Title: Gallus gallus Eukaryotic translation initiation factor 3 subunit L (EIF3L) [Q5F428]

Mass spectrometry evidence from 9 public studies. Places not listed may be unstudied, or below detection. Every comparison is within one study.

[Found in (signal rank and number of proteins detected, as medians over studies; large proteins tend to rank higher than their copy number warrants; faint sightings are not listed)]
- DT40 cells | rank 310 of 5100 (2 studies, 300 to 330)
- DF-1 cells | rank 260 of 2800 (1 study)
- DF-1 cells (Gallus gallus with Infectious bursal disease virus) | rank 260 of 2900 (1 study)
- midbrain | rank 410 of 5800 (1 study)
- egg tooth | rank 220 of 1400 (1 study)
- upper beak epithelium | rank 260 of 1500 (1 study)
- embryonic fibroblasts | rank 600 of 2300 (1 study)
- liver | rank 1200 of 5300 (1 study)
- brain | rank 1300 of 6300 (1 study)
- bursa of Fabricius (Gallus gallus with Reticuloendotheliosis virus) | rank 2900 of 5600 (1 study)